Sptr – Sepiapterin reductase in Drosophila melanogaster [O76752]

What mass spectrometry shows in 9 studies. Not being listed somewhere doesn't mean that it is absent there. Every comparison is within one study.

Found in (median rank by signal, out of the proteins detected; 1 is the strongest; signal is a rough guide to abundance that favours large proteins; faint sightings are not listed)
  embryo — rank 500 of 1600 (1 study)
  prepupa — rank 1900 of 6900 (1 study)
  head — rank 1700 of 5300 (3 studies, 1600 to 2300)
  testis — rank 2200 of 5700 (1 study)
  S2R+ cells — rank 2500 of 4200 (1 study)
  larva — rank 2800 of 5100 (2 studies, 2400 to 3100)

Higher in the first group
  dissected guts of adult male Drosophila melanogaster; P. entomophila infection (6 h) vs uninfected: 2.1-fold (n=5)
  dissected guts of adult male Drosophila melanogaster; P. entomophila infection (16 h) vs uninfected: 2.4-fold (n=5)
  dissected guts of adult female Drosophila melanogaster; P. entomophila infection (16 h) vs uninfected: 2.5-fold (n=5)